**FAHFA 34:1**

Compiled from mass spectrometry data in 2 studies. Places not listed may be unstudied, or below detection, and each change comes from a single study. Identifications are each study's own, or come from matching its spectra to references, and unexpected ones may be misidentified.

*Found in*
cultured cells (Cryptococcus neoformans) | 1 study
blood plasma (Homo sapiens) | 1 study
umbilical cord blood plasma (Homo sapiens) | 1 study
cord blood plasma (Homo sapiens) | 1 study

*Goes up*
delivery vs first trimester, in plasma of pregnant women: 1.9x (n=44)